Rattus norvegicus Fbxw17 (F-box and WD-40 domain protein 17)

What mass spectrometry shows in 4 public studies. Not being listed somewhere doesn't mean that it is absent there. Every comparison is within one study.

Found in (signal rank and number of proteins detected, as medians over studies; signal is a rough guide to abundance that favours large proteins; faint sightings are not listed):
- cultured neuronal cells [no. 4100 of 6300 (1 study)]
- NR8383 cells [no. 4200 of 6000 (1 study)]
- INS-1E cells [no. 6600 of 10000 (1 study)]

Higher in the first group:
- hippocampus of 8.5-month-old male rats; NHE6 knockout vs wild type: 1.5× (n=7)

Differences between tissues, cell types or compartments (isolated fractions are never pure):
- Rattus norvegicus INS-1E cells; cytoplasm vs total lysate: 2.6× higher (n=3)